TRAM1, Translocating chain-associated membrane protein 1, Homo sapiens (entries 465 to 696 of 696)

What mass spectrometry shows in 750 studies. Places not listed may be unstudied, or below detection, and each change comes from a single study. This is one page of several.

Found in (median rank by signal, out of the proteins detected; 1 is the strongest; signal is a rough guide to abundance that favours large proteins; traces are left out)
NCI-H1975 cells: no. 5500 of 7900 (1 study)
1321N1 cells: no. 6800 of 11000 (1 study)

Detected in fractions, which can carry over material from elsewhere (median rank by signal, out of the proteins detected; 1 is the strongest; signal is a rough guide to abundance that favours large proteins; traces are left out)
HEK293T cells, SEC61b-positive ER membrane vesicles: no. 230 of 1700 (1 study)
HEK293T cells, REEP5-positive ER membrane vesicles: no. 370 of 3700 (1 study)
metastatic melanoma tissue, extracellular vesicles: no. 490 of 6000 (1 study)
myoblasts, membranes: no. 380 of 3000 (1 study)
IMR-90 cells, lysosomes: no. 270 of 1300 (1 study)
Caco-2 cells, membranes: no. 380 of 2600 (1 study)
lung adenocarcinoma cell lines, membranes: no. 350 of 2200 (1 study)
myeloma plasma cells, cell surface: no. 340 of 2000 (1 study)
MRC-5 cells, membranes: no. 390 of 2800 (1 study)
myeloma cell lines, cell surface: no. 240 of 850 (1 study)
PNT2 cells, membranes: no. 460 of 3000 (1 study)
HCT116 cells, membranes: no. 530 of 3800 (1 study)
MM.1S cells, cell surface: no. 460 of 2900 (1 study)
L363 cells, cell surface: no. 480 of 3000 (1 study)
THP-1 macrophages, lipid droplets: no. 360 of 1600 (1 study)
fibroblasts, mitochondria-enriched membranes: no. 510 of 3100 (1 study)
AMO-1 cells, cell surface: no. 520 of 3000 (2 studies, 400 to 640)
RT4 cells, amyloid fraction: no. 360 of 1300 (1 study)
A549 cells, early endosomes (Homo sapiens with Influenza A virus): no. 860 of 7400 (1 study)
glioblastoma cells, mitochondria-associated membranes: no. 870 of 7500 (1 study)
lung, extracellular vesicles: no. 440 of 1800 (1 study)
HT-1197 cells, amyloid fraction: no. 420 of 1500 (1 study)
IMR-90 cells, insoluble fraction: no. 980 of 7300 (1 study)
U2OS cells, chromatin: no. 640 of 3100 (1 study)
virions (Human betaherpesvirus 5 with Homo sapiens): no. 610 of 2800 (1 study)
umbilical vein endothelial cells, mitochondria (Homo sapiens with Acinetobacter baumannii): no. 590 of 2600 (1 study)
HEK293 cells, polysome fractions 11-20: no. 570 of 2300 (1 study)
BEAS-2B cells, nucleus: no. 750 of 3600 (1 study)
BEAS-2B cells, cytoplasm: no. 810 of 3800 (1 study)
A549 cells, late endosomes (Homo sapiens with Influenza A virus): no. 1200 of 7200 (1 study)
HEK293 cells, polysome fractions 9-10: no. 740 of 2900 (1 study)
PC-3 cells, membranes: no. 950 of 4600 (1 study)
HEK293T cells, mitochondria: no. 760 of 2900 (1 study)
T128 cells, cell surface: no. 800 of 2800 (1 study)
RPMI 8226 cells, cell surface: no. 900 of 3400 (1 study)
foreskin fibroblasts, cytoplasm: no. 1200 of 5900 (1 study)
vascular smooth muscle cells, extracellular vesicles: no. 1000 of 3900 (1 study)
U2OS cells, mitochondria-enriched membranes: no. 1000 of 3900 (1 study)
plasma cells, cell surface: no. 1000 of 3500 (1 study)
rhabdomyosarcoma cells, membranes: no. 1100 of 4500 (1 study)
IMR-90 cells, soluble fraction: no. 1400 of 7100 (1 study)
iPSC-derived cardiac fibroblast matrix, decellularized extracellular matrix: no. 1400 of 5700 (1 study)
liver, microsomes: no. 1100 of 3800 (1 study)
BLaER1 cells, chromatin: no. 1300 of 4800 (1 study)
SK-N-AS cells, plasma membrane: no. 1300 of 4400 (1 study)
HEK293T cells, microsomes: no. 1500 of 5600 (1 study)

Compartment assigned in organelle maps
endoplasmic reticulum: U2OS cells, MRC-5 cells, fibroblasts, HFFF2 cells, liver, HEK293 cells, SGBS adipocytes, THP-1 cells, iNeurons, CFBE41o- cells, A549 cells

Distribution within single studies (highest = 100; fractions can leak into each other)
biliary tract cancer cell lines 100, kidney cancer cell lines 33, upper aerodigestive tract cancer cell lines 27, pleura cancer cell lines 26, down to prostate cancer cell lines 9
hCMEC/D3 cells crude membranes 100, hCMEC/D3 cells plasma membrane 74, HBMEC/ciB cells crude membranes 59, HBMEC/ciB cells plasma membrane 44
BT-549 cells 100, HCC1569 cells 96, HCC1954 cells 74, HCC1187 cells 63, down to LCC2 cells 39
hepatocytes 100, hepatic stellate cells 70, liver sinusoidal endothelial cells 27, Kupffer cells 23
foreskin fibroblasts 100, embryoid bodies 44, induced pluripotent stem cells 30
foreskin fibroblasts 100, embryoid bodies 49, embryonic stem cells 48
foreskin fibroblasts 100, embryoid bodies 63, embryonic stem cells 47
SUP-B15 cells cell surface 100, BV-173 cells cell surface 44, EBV B lymphoblastoid cells cell surface 33, RS4;11 cells cell surface 27, down to SEM cells cell surface 12
MM1 cells 100, HL-60 cells 96, KG-1 cells 69, MOLM-13 cells 65, down to SKM-1 cells 9
SK-MEL-3 cells 100, RPMI-7951 cells 96, SH-4 cells 65, G-361 cells 58, down to A375 cells 35
SUP-B15 cells 100, ALL-SIL cells 73, 380 cells 70, RCH-ACV cells 66, down to KARPAS-45 cells 30
SU.86.86 cells 100, KYSE-270 cells 87, TT cells 60, COR-L24 cells 8
foreskin fibroblasts 100, 2102Ep cells 42, embryonic stem cells 30
HUVEC 100, iPSC-derived endothelial cells 96, induced pluripotent stem cells 42
CAL-33 cells 100, SK-N-AS cells 62, Jurkat cells 49, HEK293T cells 45
pelvis 100, vertebra 36, skull 32
PH5CH hepatocytes 100, Huh7 cells 77, HepG2 cells 53, Hep3B cells 50, down to HLE cells 19
HPAC cells 100, PANC-1 cells 42, Panc 10.05 cells 31, AsPC-1 cells 22, down to MIA PaCa-2 cells 1
PH5CM-LTb1 cells 100, PH5CH-LTm cells 83, PH5CH cells 49, Huh7 cells 38, down to HLE cells 9
CaOV3 cells 100, SK-OV-3 cells 84, KURAMOCHI cells 47, JHOC-5 cells 36, down to IGROV1 cells 15
fractions of HEK293T cells: REEP5-positive ER membrane vesicles 100, microsomes 11, whole 4
fractions of HEK293T cells: SEC61b-positive ER membrane vesicles 100, microsomes 15, whole 6
fractions of MDA-MB-231 cells: motile vesicles 100, blebbisomes 57, large extracellular vesicles 48, small extracellular vesicles 3

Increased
human A549 lung adenocarcinoma cells | bleomycin (60 ug/mL, 72 h) vs DMSO control | 1.7x (n=5)
human A549 lung carcinoma cells | cisplatin vs dimethylformamide vehicle | 2.3x (n=5)
human ALL-SIL T-cell acute lymphoblastic leukemia cells | triciribine (6 h) vs DMSO (6 h) | 1.4x (n=4)
human ASC/TERT1 adipose-derived mesenchymal stem cells carrying an empty vector | osteogenic induction for 14 days vs growth medium (day 0), mock control cells | 3.8x (n=3)
primary B cells isolated from human peripheral blood and cultured | EBV infection (28 days) vs uninfected | 1.6x (n=3)
human Calu-3 lung adenocarcinoma cells | ancestral SARS-CoV-2 (7 days) vs UV-inactivated ancestral virus | 1.3x (n=3)
human Calu-3 lung adenocarcinoma cells | alpha variant SARS-CoV-2 (7 days) vs not infected | 1.4x (n=3)
colon mucosa from surgical resections of humans | inflamed Crohn's disease vs non-IBD control | 1.6x (n=8)
cultured human cells | covalent PIN1 inhibitor CL41 vs DMSO | 1.4x (n=2)
cultured human cells | covalent PIN1 inhibitor CL71 vs DMSO | 1.4x (n=2)
embryoid bodies differentiated from human hi12 iPSCs vs human hi12 induced pluripotent stem cells | embryoid bodies vs iPSCs | 1.4x (n=3)
human HCC827 lung adenocarcinoma cells | gefitinib-resistant HCC827/GR vs parental HCC827 | 4.5x (n=3)
human HCT116 cells | indisulam (24 h) vs DMSO | 1.6x (n=6)
human HEK293T cells | CerS6-Flag transfection vs empty vector | 1.7x (n=4)
human HEK293T cells | NDUFB10 knockout vs wild type | 1.7x (n=3)
CD34-positive hematopoietic stem cells from mobilized peripheral blood of healthy donors, expanded in vitro | 14 days on 3D PDMS scaffolds vs day 0 | 1.6x (n=4)
immature hepatocytes (day 16 of differentiation) derived from human embryonic stem cells | HNF4A DNA-binding domain deletion vs wild type, at day 16 | 1.5x (n=4)
human HT29 colorectal cancer cells | PHD2 and GSTP1 double knockout vs control | 1.6x (n=3)
human HT-29 colorectal adenocarcinoma cells | 50 µM mitragynine (24 h) vs DMSO vehicle | 1.9x (n=5)
human hTERT RPE-1 retinal pigment epithelial cells | ionizing radiation-induced senescence vs proliferating cells | 2x (n=4)
human Huh7.5 hepatoma cells transduced with lentivirus | dengue virus 2 infection vs mock, in empty-vector control cells | 1.8x (n=5)
NP-40-insoluble fraction of human IMR90 lung fibroblasts | replicative senescent vs proliferative, both ATP-supplemented | 1.5x (n=4)
proliferative early-passage human IMR90 lung fibroblasts | Inflachromene (5 days) vs untreated | 1.6x (n=3)
proliferative early-passage human IMR90 lung fibroblasts | DMAG-17 (3 days) vs untreated | 1.7x (n=3)
induced hepatocytes differentiated from human iPSCs in culture vs human induced pluripotent stem cells | induced hepatocytes vs iPSCs, both control | 3.6x (n=5)
human iPSC-derived endothelial cells vs human induced pluripotent stem cells | iPSC-derived endothelial cells (day 21) vs undifferentiated iPSCs | 2.4x (n=3)
human induced pluripotent stem cells differentiated into keratinocytes in culture | day 17 of differentiation vs day 0 | 2.8x (n=5)
human Ff-I01 iPSCs differentiated into hepatocyte-like cells in 2D culture | day 4 of differentiation vs day 0 iPSCs | 2.1x (n=2)
human Ff-I01 iPSCs differentiated into hepatocyte-like cells in 2D culture | day 7 of differentiation vs day 0 iPSCs | 2.1x (n=3)
human Ff-I01 iPSCs differentiated into hepatocyte-like cells in 2D culture | day 9 of differentiation vs day 0 iPSCs | 2x (n=3)
human Ff-I01 iPSCs differentiated into hepatocyte-like cells in 2D culture | day 11 of differentiation vs day 0 iPSCs | 3.2x (n=3); this study has 3 more such comparisons
human jejunal enteroids derived from adult stem cells | basal-out suspension culture vs Matrigel culture, both in differentiation medium for 6 days | 2.6x (n=4)
human jejunal enteroids derived from adult stem cells | apical-out suspension culture vs Matrigel culture, both in differentiation medium for 6 days | 5.1x (n=4)
human K562 cells with SNORD127 gene inactivated | PMA vs untreated, in SNORD127-inactivated cells | 1.5x (n=3)
human K562 cells with SNORD91A gene inactivated | PMA vs untreated, in SNORD91A-inactivated cells | 1.7x (n=4)
human K562 leukemia cells | CDS2 knockout vs control sgRNA | 1.8x (n=4)
lysosomes isolated by Lyso-IP from human K562 CRISPRi cells (total lysosomal extract) | ATP6V1E1 knockdown vs non-targeting control | 2.5x (n=3)
formalin-fixed paraffin-embedded liver tissue from patients with hepatocellular carcinoma | lymphocyte-rich hepatocellular carcinoma vs adjacent normal tissue | 1.6x (n=13)
human LNCaP cells grown in charcoal-stripped serum medium | 10 nM R1881 vs ethanol vehicle | 1.8x (n=3)
human LNCaP cells | compound T (48 h) vs DMSO | 1.8x (n=3)
lung tissue of non-small cell lung cancer patients | lung tumor vs normal tumor-adjacent tissue | 1.6x (n=25)
membrane proteins from human lung adenocarcinoma cell lines | CL1-5 cell line vs CL1-0 cell line | 1.7x (n=3)
monocyte-derived myeloid cells from healthy human blood donors vs monocytes from healthy human blood donors | M1 macrophages vs monocytes | 2.2x (n=3)
human MCF10A cells | TGF-β1 (10 days) vs untreated | 1.5x (n=2)
human MDA-MB-231 breast cancer cells | palbociclib (7 days) vs DMSO, in serum-containing medium | 1.4x (n=2)
human NCI-H1944 lung adenocarcinoma cells | IFN-γ (48 h) vs no IFN-γ, both with negative control siRNA | 1.3x (n=3)
human PANC-1 pancreatic cancer cells | RMC-7977 (168 h) vs DMSO | 1.5x (n=3)
pancreatic cells differentiated in vitro from human embryonic stem cell line HUES8 | day 59 duct-like organoids vs day 13 pancreatic progenitors | 1.9x (n=3)
human PaTu-8902 pancreatic cancer cells | 500 nM brequinar (7 days) vs DMSO | 1.4x (n=3)
human PaTu-8902 pancreatic cancer cells | 5 uM brequinar (7 days) vs DMSO | 1.4x (n=3)
human PC3 prostate cancer cells vs human RWPE-1 benign prostate epithelial cells | PC3 prostate cancer cells vs benign RWPE-1 cells, both in MEM | 2.8x (n=3)
human RPE1 cells arrested in G1 with palbociclib | palbociclib 6 days vs 2 days | 1.5x (n=3)
human RPE1 cells arrested in G1 with palbociclib | palbociclib alone (enlarged) vs palbociclib plus Torin1 for 6 days | 1.5x (n=3)
human SH-SY5Y neuroblastoma cells | heterozygous USP7 knockout vs wild type, undifferentiated | 2.4x (n=3)
human SH-SY5Y neuroblastoma cells | FT671 vs DMSO, undifferentiated | 2.1x (n=3)
human SH-SY5Y neuroblastoma cells | differentiation for 10 days vs undifferentiated, wild type | 3x (n=3)
human SW1222 colorectal cancer cells | hypoxia vs normoxia, both at pH 6.4 | 1.9x (n=3)
human SW1222 colorectal cancer cells | acidic pH 6.4 vs pH 7.4, both in hypoxia | 1.6x (n=3)
PMA-differentiated human THP-1 macrophages | MVA infection (12 h) vs mock-infected (12 h) | 1.3x (n=2)
PMA-differentiated human THP-1 macrophages vs human THP-1 cells | PMA-differentiated M0 macrophages vs undifferentiated THP-1 monocytes | 2.3x (n=3)
human VCaP prostate cancer cells after 2 days in hormone-deprived medium | 1 nM R1881 for 28 h vs DMSO | 2x (n=3)
human WI-38 fibroblast cells | aging vs control | 2x

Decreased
human A375 melanoma cells | gemcitabine (20 nM, 24 h) vs untreated | 3x (n=3)
primary human brain astrocytes cultured from healthy cortical tissue | SARS-CoV-2 infection vs mock | 1.5x (n=3)
primary human brain astrocytes cultured from healthy cortical tissue | HIV-1 and SARS-CoV-2 co-infection vs mock | 1.5x (n=3)
human BT-20 breast cancer cells | CD44 siRNA knockdown vs control | 1.3x (n=3)
human cerebral organoids derived from stem cells | day 43 vs day 0 of differentiation | 1.5x (n=4)
human cerebral organoids derived from stem cells | day 70 vs day 0 of differentiation | 2x (n=4)
human cerebral organoids derived from stem cells | day 120 vs day 0 of differentiation | 2.4x (n=4)
human CHLA-10 Ewing sarcoma cells with doxycycline-inducible EWSR1-FLI1 shRNA | doxycycline-induced EWSR1-FLI1 knockdown vs untreated | 6.1x (n=3)
adipocytes differentiated in culture from stromal vascular fraction cells of human subcutaneous adipose tissue | rosiglitazone vs solvent control | 1.8x (n=7)
microdissected parenchymal regions of pancreas from pancreatic ductal adenocarcinoma patients | neoplastic parenchyma vs histologically healthy acinar parenchyma | 1.8x (n=9)
patient-derived GNS166 glioma stem cells cultured as adherent neural stem cell cultures | 5 µM FRB56 vs untreated | 1.6x (n=4)
human HL-60 clone 15 cells | sodium butyrate (0.5 mM, 5 days) vs undifferentiated | 2x (n=4)
human HL-60 clone 15 cells | sodium butyrate plus IL-5 (5 days) vs undifferentiated | 1.8x (n=4)
human hiPSC-derived Ngn2-induced neurons vs human hiPSCs | Ngn2-induced neurons (18 days) vs hiPSCs | 1.8x (n=2)
H9 human embryonic stem cells differentiating into induced neurons by NGN2 induction | day 10 vs day 0 of neuronal differentiation | 1.4x (n=2)
H9 human embryonic stem cells differentiating into induced neurons by NGN2 induction | day 12 vs day 0 of neuronal differentiation | 1.6x (n=2)
human iPSC-derived cells carrying doxycycline-inducible NGN2, cultured feeder-free | day 7 of neuronal induction vs undifferentiated iPSCs | 1.6x (n=3)
immortalized human KM155C25 skeletal muscle satellite cells | differentiation day 2 (48 h) vs proliferating myoblasts (day -1) | 1.4x (n=3)
immortalized human KM155C25 skeletal muscle satellite cells | differentiation day 3 (72 h) vs proliferating myoblasts (day -1) | 1.6x (n=3)
immortalized human KM155C25 skeletal muscle satellite cells | differentiation day 4 (96 h) vs proliferating myoblasts (day -1) | 1.9x (n=3)
human LNCaP prostate cancer cells vs human RWPE-1 benign prostate epithelial cells | LNCaP prostate cancer cells vs benign RWPE-1 cells, both in MEM | 1.7x (n=3)
primary non-small cell lung tumours from patients | squamous cell carcinoma vs adenocarcinoma | 2x (n=24)
WHO grade I meningioma tumour tissue from patients | formalin-fixed paraffin-embedded vs fresh frozen preservation | 2x (n=8)
primary human myotubes differentiated in culture from skeletal muscle myoblasts in serum-free medium | day 10 vs day 1 of differentiation, without IGF1 | 1.6x (n=4)
primary human myotubes differentiated in culture from skeletal muscle myoblasts in serum-free medium | day 10 vs day 1 of differentiation, with IGF1 | 1.6x (n=4)
formalin-fixed paraffin-embedded pancreas tissue from people | acinar cell carcinoma vs normal | 4.2x (n=9)
formalin-fixed paraffin-embedded pancreas tissue from people | pancreatoblastoma vs normal | 5.4x (n=9)
formalin-fixed paraffin-embedded pancreas tissue from people | pancreatic ductal adenocarcinoma vs normal | 4.1x (n=9)
human SH-SY5Y neuroblastoma cells | differentiated vs undifferentiated, wild type | 2x (n=3)
human SK-N-BE2 neuroblastoma cells expressing Cas9 | MPP8 knockout vs non-targeting control | quantified only in NTC control (n=3)
in vitro stimulated primary human T cells | chronic vs acute stimulation at day 6 | 4.7x (n=3)
tissue-engineered human veins | reconditioning with whole blood vs decellularized | 1.7x (n=15)

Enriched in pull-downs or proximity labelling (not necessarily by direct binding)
anti-HA pull-downs from human A549 cells constitutively expressing HA-tagged proteins | HA-calnexin pull-down vs HA tag alone, mock-infected | quantified only in CNX mock (n=4)
avidin pull-downs of clicked proteomes from human A549 cells | STA-181 probe vs DMSO | 2.2x (n=4)
anti-HA pull-downs from human A549 cells expressing HA-tagged viral proteins | HA-SARS-CoV ORF9b pull-down vs control pull-down | 5x (n=4)
anti-HA pull-downs of ER-enriched post-mitochondrial fractions from human A549 cells | calnexin-HA pull-down vs untagged-cell pull-down, mock-infected | 10x (n=6)
streptavidin-enriched cross-linked proteins from doxycycline-inducible human CFBE41o- bronchial epithelial cells expressing F508del CFTR | VU439 probe vs vehicle (DMSO) | quantified only in Probe (n=4)
neutravidin pull-downs of clicked probe-labeled proteins from human epithelial cancer cells | x-alk-IAA probe with UV vs DMSO vehicle | 11x (n=4)
neutravidin pull-downs of clicked probe-labeled proteins from human epithelial cancer cells | x-alk-IAA probe with UV vs without UV | 17x (n=4)
neutravidin pull-downs of clicked probe-labeled proteins from human epithelial cancer cells | x-alk-TA probe with UV vs without UV | 3.9x (n=4)
tagged-bait pull-downs from human Flp-In T-REx 293 cells | ADAR1 p150 EAA mutant bait vs GFP control bait, interferon treated | quantified only in p150 EAA IFN (n=3)
anti-V5 nanobody pull-downs from Toxoplasma gondii ME49-infected human foreskin fibroblasts | V5-MOSPD2 pull-down vs untagged control pull-down | quantified only in V5-MOSPD2 bait (n=2)
anti-FLAG pull-downs from human HaCaT keratinocytes expressing FLAG-tagged dengue virus envelope protein | wild-type envelope pull-down vs control pull-down | 3.7x (n=3)
anti-FLAG pull-downs from human HaCaT keratinocytes expressing FLAG-tagged dengue virus envelope protein | E273T envelope pull-down vs control pull-down | 5.7x (n=3)
anti-HA immunoprecipitates from human HEK293 cells stably expressing GFP or HA-tagged mouse iRhom2 | wild-type iRhom2-3xHA pull-down vs GFP control | quantified only in wild-type iRhom2 (n=3)
anti-FLAG pull-downs from human Flp-In T-REx HEK293 cells inducibly expressing V5-FLAG-tagged GCase or empty vector | wild-type GCase pull-down vs empty vector control | 10x (n=2)
anti-FLAG pull-downs from human Flp-In T-REx HEK293 cells inducibly expressing V5-FLAG-tagged GCase or empty vector | E326K GCase pull-down vs empty vector control | 9.7x (n=2)
anti-FLAG pull-downs from human Flp-In T-REx HEK293 cells inducibly expressing V5-FLAG-tagged GCase or empty vector | L444P GCase pull-down vs empty vector control | 7.3x (n=2)
Strep-Tactin pull-downs from human HEK293 cells with doxycycline-induced tagged protein expression | SLC12A6 pull-down vs GFP-SH control pull-down | 6.5x (n=2)
Strep-Tactin pull-downs from human HEK293 Jump-In cells expressing Strep-HA tagged bait | SLC6A8 wild-type pull-down vs GFP alone | 38x (n=2)
streptavidin pull-downs of miniTurbo proximity labelling in human Flp-In T-REx 293 cells | RIPK2-miniTurbo pull-down vs GFP-miniTurbo, both DMSO | 2.1x (n=3)
GFP-Trap pull-downs from human HEK293T cells transiently expressing split-Venus constructs | ARL6IP1 homodimer (V1-ARL6IP1/V2-ARL6IP1) pull-down vs Venus control | 4.3x (n=3)
GFP-Trap pull-downs from human HEK293T cells transiently expressing split-Venus constructs | ARL6IP1-FAM134B heterodimer (V1-ARL6IP1/V2-FAM134B) pull-down vs Venus control | 6.1x (n=3)
anti-GFP pull-downs from human HEK293T cells transiently expressing split-Venus fragments | FAM134C homodimer pull-down vs Venus fragments alone | quantified only in FAM134C homodimer (n=3)
anti-GFP BiCAP pull-downs from human HEK293T cells co-expressing V1 and V2 constructs | FAM134B BiCAP pull-down vs control vector pull-down | 26x (n=3)
anti-GFP BiCAP pull-downs from human HEK293T cells co-expressing V1 and V2 constructs | FAM134B BiCAP pull-down vs control vector pull-down, both with Torin 1 | 25x (n=3)
pull-downs of SFB-tagged proteins from human HEK293T cells | SFB-FAM134B pull-down vs SFB-empty pull-down, both with non-targeting siRNA | 11x (n=3)
anti-FLAG pull-downs from human HEK293T cells co-expressing PLD3 and FICD | PLD3-FLAG pull-down vs untagged PLD3 control | quantified only in PLD3-FLAG bait (n=3)
human HEK293T cells expressing EMC3-mScarlet epitope-tag constructs | ER-tag anti-HA IP vs control-tag IP | quantified only in ER IP (n=3)
anti-FLAG pull-downs from human HKE3 colon cancer cells | FLAG-BAD pull-down vs empty vector pull-down | 2.2x (n=6)
anti-FLAG pull-downs from human HKE3 colon cancer cells | FLAG-MAPK1 pull-down vs empty vector pull-down | 3.7x (n=6)
GFP-Trap pull-downs from lentivirally transduced human HUVECs | mEGFP-SEC22B pull-down vs mEGFP alone pull-down | 17x (n=3)
streptavidin pull-downs from human cells with doxycycline-induced NRAS Q61R expression after 14 days of senescence induction | 673A-Ald probe pull-down vs DMSO no-probe control | 3.9x (n=4)
biotin-azide Neutravidin pull-downs of photo-crosslinked probe-labelled proteins from human SJSA-1 cells | OB-b3 probe (1 µM) vs null probe (20 µM) | 3.9x (n=4)
biotin-azide Neutravidin pull-downs of photo-crosslinked probe-labelled proteins from human SJSA-1 cells | OP-1 probe (10 µM) vs null probe (20 µM) | 5.9x (n=4)
biotin-azide Neutravidin pull-downs of photo-crosslinked probe-labelled proteins from human SJSA-1 cells | PP-2 probe (5 µM) vs null probe (20 µM) | 7.1x (n=4)
streptavidin-type (NeutrAvidin) enrichment of probe-labelled proteins from human SJSA-1 cells | OB-b3 probe vs parent compound OB-b alone | quantified only in probe (n=4)
biotin-neutravidin enrichments of photo-crosslinked, clicked proteins from human SJSA-1 osteosarcoma cells | probe PP-2 vs parent compound without probe | quantified only in probe (n=4)
streptavidin pull-downs from human U2OS Flp-In T-REx cells expressing TurboID fusions, induced with tetracycline for 24 h | TurboID-Δ133p53α pull-down vs TurboID alone | quantified only in Δ133p53α (n=3)

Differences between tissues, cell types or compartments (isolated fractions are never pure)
Homo sapiens | embryonal carcinoma cells vs foreskin fibroblasts | 2.2x lower (n=3)
Homo sapiens | primary adipocytes vs stromal vascular fraction | 2x lower (n=7)
archival FFPE triple-negative breast cancer tissue, laser-microdissected cellular neighborhoods | immune-enriched vs tumor-enriched cellular neighborhood | 1.9x higher (n=4)
Homo sapiens CD4+ T cells | membrane/organelle fraction vs cytosol, resting cells | 7.9x higher (n=3)
cortical brain tissue of healthy adult humans | isolated cerebral vessels vs bulk cortical tissue | 9x higher (n=4)
Homo sapiens | embryonic stem cells vs foreskin fibroblasts | 3.3x lower (n=3)
Homo sapiens | fibroblasts vs embryonic stem cells | 2.4x higher (n=3)
Homo sapiens | fibroblasts vs iPSCs | 3.2x higher (n=3)
Homo sapiens | foreskin fibroblasts vs H9 embryonic stem cells | 2.1x higher (n=3)
Homo sapiens | foreskin fibroblasts vs HS980 embryonic stem cells | 2.1x higher (n=3)
Homo sapiens plasma membrane | HBMEC/ciB vs hCMEC/D3 plasma membrane | 1.7x lower (n=3)
human HEK293T cells expressing cleavable epitope-tagged REEP5 | microsomes vs cell lysate | 2.4x higher (n=3)
human HEK293T cells expressing cleavable epitope-tagged SEC61b | microsomes vs cell lysate | 2.4x higher (n=3)
Homo sapiens | HepG2 cells vs PH5CH hepatocytes | 1.8x lower (n=3)
Homo sapiens | HLE cells vs PH5CH hepatocytes | 5x lower (n=3)
Homo sapiens | HUVECs vs iPSCs | 2.4x higher (n=3)
Homo sapiens | KURAMOCHI vs OVSAHO cells | 2.5x higher (n=6)
Homo sapiens | KURAMOCHI vs CAOV3 cells | 2.1x lower (n=6)
Homo sapiens | liver sinusoidal endothelial cells vs hepatocytes | 3.7x lower (n=3)
extracellular vesicles from human MDA-MB-231 breast cancer cells | MoVes vs small EVs | 34x higher (n=3)
Homo sapiens | ductal organoids vs exocrine tissue | 2.8x lower (n=2)
Homo sapiens | islets vs exocrine tissue, non-pregnant | 3.1x lower (n=6)
Homo sapiens | stroma vs tumor epithelium | 1.7x lower (n=15)
Homo sapiens | skull vs pelvis | 2.8x lower (n=15)
Homo sapiens | whole adipose tissue vs stromal vascular fraction | 1.7x lower (n=7)

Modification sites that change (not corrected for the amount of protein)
K335 ubiquitination (GlyGly-Lys) (Q15629): human A549-ACE2 cells | SARS-CoV-2 infection (24 h) vs mock | 1.8x higher (n=4)
S365 phosphorylation (Q15629): human BL-2 Burkitt lymphoma cells | 30 min anti-IgM stimulation vs unstimulated, both with DMSO solvent | 1.4x lower (n=2)
S365 phosphorylation (Q15629): human skin-derived mast cells cultured from skin | SCF (8 min) vs untreated | 2.3x lower (n=3)
S365 phosphorylation (Q15629): human T24 bladder cancer cells | hypoxia and glucose deprivation vs normoxia and glucose-replete | 2.4x lower (n=3)